Liver proteome of untreated male hereditary hypertriglyceridemic (HHTg) rats (rows 1–293 of 4103)

Hereditary hypertriglyceridemic rats are a non-obese prediabetic model. They have inherited high blood triglycerides, peripheral insulin resistance, low-grade inflammation and fasting hyperglycaemia. Livers came from adult males that drank plain tap water for four weeks as untreated controls in a beetroot juice study. Whole tissue was analysed by label-free shotgun proteomics.

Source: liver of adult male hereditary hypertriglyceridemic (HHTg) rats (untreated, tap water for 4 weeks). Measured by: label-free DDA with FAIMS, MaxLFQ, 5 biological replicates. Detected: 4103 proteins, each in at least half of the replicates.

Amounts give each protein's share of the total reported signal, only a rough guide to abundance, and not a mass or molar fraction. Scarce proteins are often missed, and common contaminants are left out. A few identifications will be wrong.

Cps1 | 2.5%
Hba1 | 2.4%
Hbb | 2.3%
P11517, Hemoglobin subunit beta-2 | 2.3%
Gstm2 | 1.6%
Bhmt | 1.6%
Ca3 | 1.5%
Fabp1 | 1.4%
Gsta1 | 1.3%
Adh1 | 1.1%
Ass1 | 1.1%
Gsta3 | 1%
Rida | 1%
Ftl1 | 0.95%
Gapdh | 0.94%
H2ac18 | 0.94%
Aldob | 0.92%
Mgst1 | 0.7%
Got2 | 0.68%
Atp5f1b | 0.67%
Hist1h2bl | 0.66%
Eef1a1 | 0.64%
Baat | 0.63%
Cth | 0.63%
Sod1 | 0.62%
Hmgcs2 | 0.61%
Cat | 0.6%
Alb | 0.58%
Ldha | 0.57%
Aldh6a1 | 0.53%
Actg1/Actb | 0.52%
Fbp1 | 0.51%
Glud1 | 0.49%
Fah | 0.48%
Otc | 0.44%
Acaa2 | 0.43%
Gstm1 | 0.43%
Atp5f1a | 0.43%
Etfb | 0.42%
Aldh2 | 0.41%
Ugt2b17 | 0.4%
Hspd1 | 0.4%
H4c2 | 0.38%
Ndrg2 | 0.35%
Arg1 | 0.33%
Ephx1 | 0.33%
Prdx1 | 0.33%
Ahcy | 0.32%
Mdh2 | 0.31%
Hpd | 0.31%
Akr1c9 | 0.3%
Tst | 0.3%
Cyp2c11 | 0.29%
Ddt | 0.29%
Tkfc | 0.29%
Mat1a | 0.28%
Rgn | 0.27%
Akr1d1 | 0.26%
Aldh1l1 | 0.26%
Ugt1a1 | 0.26%
Tubb4b | 0.25%
Gpx1 | 0.25%
Aox1 | 0.25%
Pecr | 0.25%
Cyb5a | 0.24%
Slc25a5 | 0.23%
Echs1 | 0.23%
Hsd11b1 | 0.22%
Aldh7a1 | 0.22%
Sult1e1 | 0.22%
Prdx6 | 0.22%
Eno1 | 0.22%
Hadha | 0.21%
Aldh9a1 | 0.21%
Tkt | 0.21%
Pklr | 0.21%
Gsta2 | 0.21%
Sord | 0.2%
Uox | 0.2%
Gstz1 | 0.2%
Decr1 | 0.2%
Hsp90ab1 | 0.2%
Ppid | 0.2%
Hadh | 0.2%
Cse1l | 0.2%
Dmgdh | 0.2%
Aldh4a1 | 0.19%
Eif3a | 0.19%
Krt8 | 0.19%
Cyp2d26 | 0.19%
Sardh | 0.19%
Acadl | 0.19%
P4hb | 0.19%
Gpd1 | 0.18%
Krt18 | 0.18%
Pah | 0.18%
Acnat2 | 0.18%
Hspe1 | 0.17%
Hdhd3 | 0.17%
Sult1a1 | 0.17%
Acsl1 | 0.17%
Pdia3 | 0.17%
Cyp2c7 | 0.17%
H3-3b | 0.17%
Abhd14b | 0.17%
Ivd | 0.17%
Comt | 0.17%
Prdx4 | 0.16%
Ftcd | 0.16%
Ywhae | 0.16%
Mdh1 | 0.16%
Haao | 0.16%
Hsp90b1 | 0.16%
Pc | 0.16%
Acaa1a | 0.16%
Hspa5 | 0.16%
H1f2 | 0.15%
Cyb5r3 | 0.15%
Hint1 | 0.15%
Dbi | 0.15%
Blvrb | 0.15%
Pdia6 | 0.15%
Aldh8a1 | 0.14%
Gstt3 | 0.14%
Eef2 | 0.14%
Idh1 | 0.14%
Mt-co2 | 0.14%
Pebp1 | 0.14%
Tpi1 | 0.14%
Lias | 0.14%
Calr | 0.14%
Hsd17b11 | 0.14%
Hspa8 | 0.14%
Etfa | 0.13%
Pgk1 | 0.13%
Nipsnap1 | 0.13%
Hgd | 0.13%
P02761, Major urinary protein | 0.13%
Kyat3 | 0.13%
Scp2 | 0.13%
Aldh1b1 | 0.12%
Acox1 | 0.12%
Slc25a13 | 0.12%
Atp5pd | 0.12%
Rps13 | 0.12%
Pdgfrb | 0.12%
Uqcrc1 | 0.12%
Nit2 | 0.12%
Fsip2 | 0.12%
Prdx5 | 0.12%
Hoga1 | 0.12%
Clip1 | 0.12%
Hsd17b10 | 0.12%
Cyp2d1 | 0.11%
Ppia | 0.11%
Tubb5 | 0.11%
Hao1 | 0.11%
Grhpr | 0.11%
Rpl17 | 0.11%
Rdh7 | 0.11%
Gcdh | 0.11%
Fth1 | 0.11%
Phb2 | 0.11%
Park7 | 0.11%
Pygl | 0.11%
Dpys | 0.11%
Vcp | 0.11%
Gnmt | 0.11%
Fasn | 0.11%
Ak2 | 0.11%
Hnrnpul1 | 0.11%
Glyatl1 | 0.11%
Hsd17b4 | 0.11%
Gstk1 | 0.11%
Qdpr | 0.11%
Nme2 | 0.1%
Pnp | 0.1%
Ehhadh | 0.1%
Myh9 | 0.1%
LOC120093108 | 0.1%
A1i3 | 0.1%
Lap3 | 0.1%
Psmd11 | 0.1%
Cyp2c6 | 0.098%
Upb1 | 0.098%
Vdac1 | 0.097%
Bdh1 | 0.097%
Gstt2 | 0.096%
Uroc1 | 0.096%
A0A0G2JUD2 | 0.095%
Acat1 | 0.094%
Rps27a | 0.094%
Fmo1 | 0.094%
Tuba1c | 0.093%
Ces1d | 0.092%
Glyat | 0.091%
Ces1f | 0.091%
Acox2 | 0.091%
Acly | 0.09%
Pgrmc1 | 0.09%
Pxmp2 | 0.09%
Tf | 0.09%
Eci1 | 0.089%
Pcbd1 | 0.089%
Suox | 0.089%
Asl | 0.087%
Atp5po | 0.087%
Aldh1a1 | 0.086%
Chdh | 0.086%
Selenbp1 | 0.086%
Cox4i1 | 0.085%
Atp5mf | 0.084%
Aldh3a2 | 0.084%
Sdha | 0.083%
Cyc1 | 0.083%
Rps28 | 0.083%
Ethe1 | 0.082%
Fh | 0.082%
Mtch2 | 0.082%
Cox5a | 0.082%
Adk | 0.082%
Slc25a3 | 0.081%
Rhoa | 0.081%
Mif | 0.081%
Mpst | 0.08%
Pfn1 | 0.08%
Dhtkd1 | 0.079%
Slc25a10 | 0.079%
Fmo5 | 0.078%
Carhsp1 | 0.078%
Rpl7 | 0.078%
Aox3 | 0.078%
Cyp2c23 | 0.078%
Scyl1 | 0.077%
Rpn2 | 0.076%
Glul | 0.076%
Fbxo38 | 0.076%
Shmt1 | 0.076%
Hacl1 | 0.076%
Cyp4a2 | 0.075%
Cyp2a2 | 0.075%
Lrrc59 | 0.075%
Gbe1 | 0.075%
Ddost | 0.074%
Akr1c12 | 0.074%
LOC100360573 | 0.073%
Hint2 | 0.073%
Rpl13 | 0.073%
Got1 | 0.073%
Sod2 | 0.073%
Phb1 | 0.072%
Hadhb | 0.072%
Txn | 0.072%
Acaca | 0.072%
Rps7 | 0.071%
Gulo | 0.071%
Hspa9 | 0.07%
Ugt2b15 | 0.07%
Gsta4 | 0.07%
Ugp2 | 0.07%
Acadm | 0.069%
Rplp2 | 0.069%
Rpl22 | 0.069%
Cyp2e1 | 0.069%
Pds5a | 0.069%
Slc25a16 | 0.069%
Gdi2 | 0.068%
Hsd3b5 | 0.068%
Rps2 | 0.068%
Abcd3 | 0.068%
Bphl | 0.067%
Hnrnpa2b1 | 0.066%
P56571, ES1 protein homolog, mitochondrial | 0.066%
Ndufa4 | 0.066%
Uqcrc2 | 0.065%
Sult1b1 | 0.064%
Pgam1 | 0.064%
Idh2 | 0.064%
Rps8 | 0.064%
Atp5me | 0.063%
Pon3 | 0.063%
Aldh1l2 | 0.063%
Rps14 | 0.063%
Gtpbp3 | 0.062%
Eci2 | 0.062%
Pck1 | 0.061%
Rpl12 | 0.061%
Maob | 0.061%
Acads | 0.061%
Gpt | 0.06%
Agxt2 | 0.06%
Mttp | 0.06%
Adh4 | 0.06%

The top of the list is dominated by hepatocyte metabolism, including urea-cycle enzymes (Cps1, Ass1, Otc, Arg1), methionine and cysteine metabolism (Bhmt, Ahcy, Cth), alcohol dehydrogenase and glutathione S-transferases. Hemoglobin chains rank highly, consistent with blood retained in the liver tissue. The iron-storage protein ferritin light chain is also abundant.